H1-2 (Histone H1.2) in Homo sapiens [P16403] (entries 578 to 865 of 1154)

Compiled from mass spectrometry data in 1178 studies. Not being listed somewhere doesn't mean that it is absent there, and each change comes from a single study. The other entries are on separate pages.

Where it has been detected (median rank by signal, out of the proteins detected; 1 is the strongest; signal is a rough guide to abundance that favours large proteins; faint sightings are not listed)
- bone marrow plasma cells | #1700 of 4900 (2 studies, 200 to 3200)
- RMG-1 cells | #1200 of 2500 (1 study)
- sperm | #1600 of 4000 (3 studies, 1000 to 2500)
- hepatic stellate cells | #2000 of 6400 (1 study)
- prefrontal cortex | #2300 of 8500 (1 study)
- ARPE-19 cells | #2000 of 6600 (2 studies, 63 to 3900)
- skin tumor | #2000 of 6500 (1 study)
- Huh7 cells (Homo sapiens with MERS coronavirus) | #2100 of 6900 (1 study)
- stem cell-derived cerebral organoids | #1900 of 5600 (1 study)
- hepatic progenitor cells | #1500 of 3400 (1 study)
- meibomian gland carcinoma cells | #1600 of 3800 (1 study)
- chronic lymphocytic leukemia cells | #1700 of 4000 (2 studies, 680 to 2700)
- bone marrow reticulocytes | #1100 of 1700 (1 study)
- myoblasts (Homo sapiens with Zika virus) | #1500 of 3300 (1 study)
- SaOS-2 cells | #2200 of 7000 (1 study)
- carotid atherosclerotic plaque | #1800 of 4400 (1 study)
- testis | #1700 of 3900 (2 studies, 1400 to 1900)
- Huh7 cells (Homo sapiens with Severe acute respiratory syndrome coronavirus 2) | #2100 of 5900 (2 studies, 1500 to 2600)
- dermal microvascular endothelial cells | #2200 of 6700 (2 studies, 410 to 4000)
- myoblasts | #1600 of 3400 (1 study)
- astrocytes (Homo sapiens with Severe acute respiratory syndrome coronavirus 2) | #2000 of 5600 (1 study)
- 293T cells (Homo sapiens with Severe acute respiratory syndrome coronavirus 2) | #2400 of 7600 (1 study)
- LM2 cells | #2300 of 7400 (1 study)
- KGN cells | #1800 of 4100 (3 studies, 39 to 2600)
- muscle-tendon tissue | #1500 of 3000 (1 study)
- GSC456 glioblastoma stem cells | #2400 of 7000 (1 study)
- Patu-T cells | #1500 of 2800 (1 study)
- left atrial appendage | #1300 of 2200 (1 study)
- hepatocyte-like cells | #1700 of 3300 (1 study)
- SNU-423 cells | #2400 of 6600 (1 study)
- bronchoalveolar lavage fluid | #1300 of 2000 (1 study)
- mobilized peripheral blood CD34+ cells | #2700 of 8300 (1 study)
- urothelial tumoroids | #1900 of 3800 (1 study)
- H441 cells | #2200 of 5300 (2 studies, 520 to 4000)
- astrocytes | #2300 of 5600 (1 study)
- MRC-5 cells (Homo sapiens with Simian adenovirus Y25 with Severe acute respiratory syndrome coronavirus 2) | #2400 of 5900 (1 study)
- urothelial tumor cells | #1900 of 3700 (1 study)
- A549-hACE2 cells (Homo sapiens with Severe acute respiratory syndrome coronavirus 2) | #2600 of 6700 (1 study)
- A549-hACE2 cells | #2700 of 6700 (1 study)
- brainstem organoids | #1800 of 3000 (1 study)
- prostate cancer organoids | #2800 of 7100 (1 study)
- U1 cells (Homo sapiens with Human immunodeficiency virus 1) | #2700 of 6400 (1 study)
- HFFF-TERT fibroblasts | #2800 of 6900 (2 studies, 2200 to 3400)
- pancreatic tumor epithelium | #1900 of 3200 (1 study)
- iPSC-derived microglia | #2200 of 4300 (2 studies, 97 to 4300)
- MEL202 R625G-DEG cells | #3000 of 7900 (1 study)
- iPSC-derived astrocytes | #2800 of 6800 (4 studies, 2600 to 3300)
- IMR-90 cells | #2900 of 7500 (1 study)
- leukemic stem/progenitor cells | #3000 of 7800 (1 study)
- HFFF-TERT fibroblasts (Homo sapiens with Vaccinia virus) | #2900 of 6900 (2 studies, 2000 to 3700)
- brown adipocytes | #1900 of 3100 (1 study)
- RERF-LC-KJ cells | #2000 of 3300 (1 study)
- cultured breast cell line | #3000 of 6900 (1 study)
- cartilage chondrocytes | #2000 of 3100 (1 study)
- synovial membrane | #3000 of 7000 (1 study)
- bone marrow mesenchymal stem cells | #2400 of 4400 (2 studies, 480 to 4400)
- fibroblasts (Homo sapiens with Human betaherpesvirus 5) | #3100 of 6900 (1 study)
- OECM-1 cells | #3000 of 6700 (1 study)
- CD4+CCR6+ T cells | #2600 of 5000 (1 study)
- osteosarcoma cells | #3200 of 7100 (1 study)
- MCF7 and T47D cells | #3300 of 7400 (1 study)
- pancreatic neuroendocrine neoplasm | #3200 of 7000 (1 study)
- coronary artery smooth muscle cells | #2500 of 4000 (1 study)
- OE19 cells | #2200 of 3200 (1 study)
- kidney tubular epithelial cells | #3800 of 9200 (1 study)
- fibroblasts (Homo sapiens with Murine respirovirus) | #3400 of 7300 (1 study)
- renal proximal tubular epithelial cells | #3200 of 6400 (1 study)
- A673 cells | #3200 of 6300 (1 study)
- OV81.2 cells | #3400 of 7200 (1 study)
- renal proximal tubular epithelial cells (Homo sapiens with BK polyomavirus) | #3300 of 6400 (1 study)
- Calu-3 cells | #3600 of 7400 (2 studies, 3200 to 3900)
- premotor cortex | #2500 of 3700 (1 study)
- Calu-3 cells (Homo sapiens with Severe acute respiratory syndrome coronavirus 2) | #3600 of 7400 (4 studies, 160 to 4200)
- colon cancer cells | #3400 of 6100 (1 study)
- HFFF2 cells (Homo sapiens with Human betaherpesvirus 5) | #3700 of 6800 (1 study)
- retinal pigment epithelium | #3900 of 7100 (1 study)
- Hep3B2.1-7 cells | #3800 of 6600 (1 study)
- HFFF-TERT fibroblasts (Homo sapiens with Human betaherpesvirus 5) | #4200 of 7800 (1 study)
- fibroblasts (Homo sapiens with human cytomegalovirus) | #3900 of 6600 (1 study)
- lymphoma cell lines | #4700 of 9100 (1 study)
- tumor pericytes | #3700 of 5600 (1 study)
- Huh7 cells (Homo sapiens with SARS coronavirus) | #4000 of 6500 (1 study)
- 1321N1 cells | #5500 of 11000 (1 study)
- NCI-H1568 cells | #4500 of 7200 (1 study)
- VL-17A cells | #4200 of 6100 (1 study)
- TEX cells | #4700 of 6800 (1 study)

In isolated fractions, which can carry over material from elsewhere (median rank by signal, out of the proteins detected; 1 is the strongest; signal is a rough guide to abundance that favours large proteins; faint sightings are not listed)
- RPE1 cells, DNA-protein cross-links | #1 of 2200 (1 study)
- MDA-MB-231 cells, perchloric acid-soluble fraction | #2 of 540 (1 study)
- HEK293F cells, nucleus | #8 of 5100 (1 study)
- engineered vascular tissue, ECM-enriched extract (guanidine) | #10 of 7800 (1 study)
- BEAS-2B cells, nucleus | #7 of 3600 (1 study)
- coronary artery endothelial cells, nucleus | #5 of 1200 (1 study)
- BLaER1 cells, chromatin | #12 of 4800 (1 study)
- RL95-2 cells, extracellular vesicles | #7 of 1400 (1 study)
- HEK293 cells, extracellular vesicles | #6 of 770 (1 study)
- kidney organoids, cellular fraction | #14 of 4100 (1 study)
- HEK293F cells, microsomes | #13 of 3500 (1 study)
- neuroblastoma xenograft, plasma membrane | #16 of 4300 (1 study)
- AC16 cells, extracellular vesicles | #13 of 2000 (1 study)
- MDA-MB-231 cells, nucleus | #20 of 4600 (1 study)
- HEK293T cells, SDS-insoluble fraction | #5 of 280 (1 study)
- HEK293 cells, exported nanoparticle-condensate complexes | #17 of 2500 (1 study)
- HEK293 cells, chromatin | #23 of 4500 (1 study)
- UL3 cells, acid-soluble proteins | #7 of 340 (1 study)
- HAP1 cells, mitochondria | #21 of 2700 (1 study)
- NLF cells, plasma membrane | #28 of 4300 (1 study)
- U2OS cells, SDS-insoluble fraction | #14 of 1000 (1 study)
- foreskin fibroblasts, nucleus | #30 of 4500 (1 study)
- HCT116 cells, nucleoli | #14 of 970 (1 study)
- LAPC-4 cells, extracellular vesicles | #34 of 5600 (1 study)
- Jurkat cells, extracellular vesicles | #21 of 1600 (1 study)
- CD8+ T cells, extracellular vesicles | #13 of 580 (1 study)
- podocytes, integrin adhesion complexes | #9 of 280 (1 study)
- glioblastoma cells, mitochondria-associated membranes | #49 of 7500 (1 study)
- HL-60 cells, nucleus | #25 of 1900 (1 study)
- T cells, extracellular vesicles | #14 of 560 (1 study)
- MCF7 cells, membrane and organelle fraction | #26 of 1800 (1 study)
- activated naive B cells, organelles | #16 of 470 (1 study)
- SH-SY5Y cells, plasma membrane | #51 of 4600 (1 study)
- umbilical vein endothelial cells, mitochondria | #43 of 2900 (1 study)
- MIA PaCa-2 cells, membranes | #41 of 2300 (1 study)
- wound fluid, peptide fraction (<30 kDa filtrate) | #25 of 840 (1 study)
- SU-DHL-5 cells, chromatin | #51 of 3400 (1 study)
- engineered vascular tissue, soluble extract | #82 of 8100 (1 study)
- prostate cancer cells, culture medium | #58 of 3600 (2 studies, 17 to 98)
- HEK293T cells, mitochondria | #51 of 2700 (1 study)
- iPSC-derived motor neurons, synaptosomes | #60 of 3300 (1 study)
- NBL-S cells, plasma membrane | #73 of 4800 (1 study)
- SUM159PT cells, lipid droplets | #29 of 620 (1 study)
- neutrophils, cytosol | #46 of 1500 (1 study)
- HEK293 cells, polysome fractions 9-10 | #64 of 2900 (1 study)
- granulosa cells, culture medium | #11 of 85 (1 study)
- IMR-5 cells, plasma membrane | #81 of 4500 (1 study)
- cerebellum, extracellular matrix | #24 of 390 (1 study)
- KBM-7 cells, chromatin | #72 of 3200 (1 study)
- HEK293T cells, extracellular vesicles | #62 of 2100 (2 studies, 26 to 98)
- U2OS cells, mitochondria-enriched membranes | #90 of 3900 (1 study)
- K562 cells, mitochondria soluble fraction | #68 of 2200 (1 study)
- HCT116 cells, extracellular vesicles | #37 of 630 (1 study)
- HEK293 cells, nucleoplasm | #86 of 3400 (1 study)
- H9 embryonic stem cells, acid extractome | #17 of 110 (1 study)
- U2OS cells, microtubule-enriched residue | #87 of 2800 (1 study)
- activated naive B cells, cytoplasm | #40 of 560 (1 study)
- activated naive B cells, nucleus | #16 of 86 (1 study)
- BxPC-3 cells, extracellular vesicles | #45 of 650 (1 study)
- MEG-01 cells, secretome | #87 of 2300 (1 study)
- activated naive B cells, membranes | #31 of 290 (1 study)
- HAP1 cells, nucleus | #91 of 2400 (1 study)
- ARPE-19 cells, extracellular vesicles | #77 of 1700 (1 study)
- HEK293 cells, soluble fraction | #120 of 4200 (1 study)
- natural killer cells, extracellular vesicles | #50 of 700 (1 study)
- bronchial epithelial cells, mucus | #120 of 4000 (1 study)
- MDA-MB-231 cells, extracellular vesicles | #55 of 840 (3 studies, 18 to 150)
- U2OS cells, nucleus | #92 of 2300 (2 studies, 5 to 180)
- SK-N-BE(2)-C cells, plasma membrane | #140 of 4900 (1 study)
- hippocampus, extracellular matrix | #45 of 500 (1 study)
- K562 cells, mitochondria insoluble fraction | #110 of 2700 (1 study)
- CD4+ T cells, extracellular vesicles | #68 of 1000 (1 study)
- brain tumor, extracellular matrix | #40 of 340 (1 study)
- nasal epithelial cells, mucus | #140 of 4000 (1 study)
- regulatory T cells, extracellular vesicles | #65 of 840 (1 study)
- 16HBE14o- cells, microvesicles | #140 of 3800 (1 study)
- breast cancer bone metastatic cells, Dact1 condensates | #77 of 1100 (1 study)
- HEK293F cells, sucrose cushion pellet | #110 of 2000 (1 study)
- RPE-1 cells, cell-derived extracellular matrix | #87 of 1200 (1 study)
- prefrontal cortex, extracellular matrix | #49 of 350 (1 study)
- HEK293 cells, Sarkosyl-soluble fraction | #160 of 3300 (1 study)
- Kelly cells, plasma membrane | #160 of 3400 (1 study)
- placenta, extracellular matrix | #92 of 1100 (1 study)
- apoptotic bodies, extracellular vesicles | #130 of 2200 (1 study)
- liver, RIPA-soluble fraction | #140 of 2200 (1 study)
- U2OS cells, chromatin | #170 of 3600 (2 studies, 21 to 320)
- HEK293F cells, cytoplasm | #220 of 5700 (1 study)
- parietal cortex, extracellular matrix | #73 of 590 (1 study)
- BxPC-3 cells, extracellular vesicles (Homo sapiens with Rattus norvegicus) | #96 of 960 (1 study)
- retina, extracellular vesicles | #110 of 1300 (1 study)
- NB-EBC1 cells, plasma membrane | #220 of 5000 (1 study)
- liver, RIPA-insoluble fraction | #120 of 1600 (1 study)
- MOLM-14 cells, extracellular vesicles | #170 of 2800 (1 study)
- J82 cells, extracellular matrix | #67 of 430 (1 study)
- trophectoderm stem cells, nanovesicles | #150 of 2100 (1 study)
- pancreatic cancer cell lines, nucleus | #180 of 2800 (1 study)
- Huh7 cells, polysomes (Homo sapiens with Poliovirus) | #110 of 990 (1 study)
- retina, lysis buffer extract | #240 of 4400 (1 study)
- HL-60 cells, SMA-resistant membranes | #140 of 1400 (1 study)
- K562 cells, SMA-resistant membranes | #98 of 710 (1 study)
- Jurkat cells, SMA-resistant membranes | #140 of 1500 (1 study)
- U2OS cells, mitochondria | #180 of 2100 (1 study)
- HCT116 cells, nucleus | #230 of 3100 (4 studies, 96 to 340)
- caudate nucleus, extracellular vesicles | #120 of 840 (1 study)
- SK-N-AS cells, plasma membrane | #270 of 4400 (1 study)
- lung, insoluble fraction | #160 of 1400 (1 study)
- RPMI 8226 cells, cell surface | #180 of 1700 (1 study)
- subventricular zone, extracellular matrix | #110 of 700 (1 study)
- SEM cells, cell surface | #210 of 2400 (1 study)
- primary NK cells, extracellular vesicles | #190 of 1700 (1 study)
- hippocampus, extracellular vesicles | #130 of 870 (1 study)
- Huh7 cells, polysomes (Homo sapiens with Zika virus) | #140 of 960 (1 study)
- SH-SY5Y cells, cell surface | #220 of 2300 (1 study)
- KE-37 cells, centrosomes | #250 of 3000 (1 study)
- fibroblasts, ribosomes | #93 of 400 (1 study)
- SUP-B15 cells, cell surface | #230 of 2300 (1 study)
- retina, RIPA buffer extract | #320 of 4600 (1 study)
- prefrontal cortex, extracellular vesicles | #140 of 820 (1 study)
- RS4;11 cells, cell surface | #250 of 2600 (1 study)
- MDA-MB-231 cells, cytosol | #310 of 4200 (1 study)
- palmar fascia, decellularized extracellular matrix | #100 of 430 (1 study)
- HEK293T cells, microsomes | #390 of 6400 (1 study)
- hippocampus, RIPA buffer extract | #320 of 4200 (1 study)
- induced pluripotent stem cells, mitochondria-enriched membranes | #280 of 3300 (1 study)
- Huh7 cells, nucleus | #320 of 4200 (1 study)
- Huh7 cells, polysomes | #160 of 990 (1 study)
- Jurkat cells, nucleus | #220 of 1900 (1 study)
- 16HBE14o- cells, extracellular vesicles | #150 of 830 (1 study)
- myeloma plasma cells, cell surface | #230 of 2000 (1 study)
- Huh7 cells, polysomes (Homo sapiens with Dengue virus) | #160 of 880 (1 study)
- BV-173 cells, cell surface | #270 of 2500 (1 study)
- HEK293 cells, nucleus | #190 of 1200 (1 study)
- umbilical vein endothelial cells, mitochondria (Homo sapiens with Acinetobacter baumannii) | #280 of 2600 (1 study)
- endothelial cell-pericyte junctions, cell-cell junctions | #140 of 630 (1 study)
- breast cancer cell lines, culture medium | #220 of 1500 (1 study)
- rhabdomyosarcoma cells, membranes | #380 of 4500 (1 study)
- BEL-1 cells, cell surface | #280 of 2300 (1 study)
- PLB-985 cells, extracellular vesicles | #230 of 1500 (1 study)
- NCI-H358 tumoroids, extracellular matrix extract | #300 of 2500 (1 study)
- neutrophils, neutrophil extracellular traps | #150 of 640 (1 study)
- HCT116 cells, mitochondria | #270 of 1900 (2 studies, 14 to 530)
- REH cells, cell surface | #310 of 2300 (1 study)
- A549 cells, nucleus | #260 of 1500 (1 study)
- cerebral organoids, extracellular vesicles | #230 of 1300 (1 study)
- THP-1 macrophages, culture medium | #230 of 1200 (2 studies, 120 to 340)
- UM-UC-3 cells, extracellular matrix | #170 of 650 (1 study)
- KG-1a cells, SMA-resistant membranes | #340 of 2700 (1 study)
- HaCaT cells, culture medium | #250 of 1300 (1 study)
- NGP cells, plasma membrane | #520 of 5500 (1 study)
- KM12L4a cells, culture medium | #370 of 2700 (1 study)
- HEK293T cells, REEP5-positive ER membrane vesicles | #440 of 3700 (1 study)
- MDA-MB-231 cells, membranes | #480 of 4300 (1 study)
- PLB-985 cells, extracellular vesicles (Homo sapiens with Aspergillus fumigatus) | #300 of 1500 (1 study)
- MDS-L cells, nucleus | #370 of 2400 (1 study)
- TOM-1 cells, cell surface | #370 of 2300 (1 study)
- MDA-MB-231 cells, culture medium | #390 of 2300 (2 studies, 160 to 620)
- HEK293F cells, cytosol | #440 of 2900 (1 study)
- MDA-MB-468 cells, culture medium | #420 of 2400 (1 study)
- circulating angiogenic cells, culture medium | #290 of 1100 (1 study)
- KOPN-8 cells, cell surface | #410 of 2100 (1 study)
- KU812 cells, RNA-binding proteome | #340 of 1400 (1 study)
- AMO-1 cells, cell surface | #470 of 2600 (1 study)
- iPSC-derived astrocytes, extracellular vesicles | #480 of 2700 (1 study)
- brain microvascular endothelial cells, extracellular vesicles | #400 of 1500 (1 study)
- metastatic melanoma tissue, extracellular vesicles | #810 of 6000 (1 study)
- naive pluripotent stem cells, chromatin | #820 of 5600 (1 study)
- 16HBE14o- cells, microvesicles (Homo sapiens with Mycobacteroides abscessus) | #750 of 4500 (1 study)
- EBV B lymphoblastoid cells, cell surface | #600 of 2700 (1 study)
- pancreatic ductal adenocarcinoma cells, secretome | #640 of 3100 (1 study)
- HCT116 cells, culture medium | #570 of 2500 (1 study)
- ARPE-19 cells, late endosomes | #600 of 2400 (1 study)
- THP-1 cells, culture medium | #540 of 2000 (1 study)
- retinal pigment epithelium, mitochondria-enriched fraction | #800 of 4100 (1 study)
- ARH-77 cells, cell surface | #630 of 2500 (1 study)
- BEAS-2B cells, cytoplasm | #800 of 3800 (1 study)
- ARPE-19 cells, early endosomes | #680 of 2600 (1 study)
- SK-BR-3 cells, membranes | #700 of 2500 (1 study)
- liver, low-speed pellet | #860 of 3600 (1 study)
- cerebral cortex, microvessels | #1100 of 6100 (1 study)
- PNT2 cells, membranes | #870 of 3000 (1 study)
- L363 cells, cell surface | #880 of 3000 (1 study)
- hippocampus, lysis buffer extract | #1100 of 4300 (1 study)
- pancreatic cancer cell lines, cell surface | #1100 of 3600 (1 study)
- RPE1 cells, chromatin | #1300 of 4600 (1 study)
- fibroblasts, nucleus | #1600 of 6600 (1 study)
- fibroblasts, nucleus (Homo sapiens with Murine respirovirus) | #2000 of 6600 (1 study)

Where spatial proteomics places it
- chromatin | U2OS cells, THP-1 cells, A549 cells

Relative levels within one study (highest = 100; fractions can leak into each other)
- hCMEC/D3 cells crude membranes 100, hCMEC/D3 cells plasma membrane 77, HBMEC/ciB cells crude membranes 57, HBMEC/ciB cells plasma membrane 44
- HCC70 cells 100, MCF7 cells 92, LCC2 cells 89, HCC1569 cells 82, down to BT-549 cells 49
- CAL-51 cells 100, MCF7 cells 78, HCC38 cells 72, T47D cells 54, down to BT-20 cells 32
- Kupffer cells 100, hepatocytes 13, liver sinusoidal endothelial cells 8, hepatic stellate cells 3
- embryoid bodies 100, foreskin fibroblasts 83, induced pluripotent stem cells 48
- RKO cells 100, HT-29 cells 82, induced pluripotent stem cells 41
- embryoid bodies 100, embryonic stem cells 53, foreskin fibroblasts 31
- embryoid bodies 100, embryonic stem cells 74, foreskin fibroblasts 52
- ML-2 cells 100, SD-1 cells 97, RS4;11 cells 91, PLB-985 cells 91, down to Kasumi-1 cells 41
- 380 cells 100, DND-41 cells 100, COG-LL-355h cells 94, KARPAS-45 cells 91, down to TANOUE cells 37
- MIA PaCa-2 cells 100, PL45 cells 93, Hs 766T cells 78, AsPC-1 cells 27
- embryonic stem cells 100, 2102Ep cells 49, foreskin fibroblasts 45
- medial ganglionic eminence 100, lateral ganglionic eminence 61, striatum 32, dorsal subventricular zone 28, down to subplate 5
- HFE cells 100, NUGC cells 37
- fractions of trophectoderm stem cells: nanovesicles 100, whole 56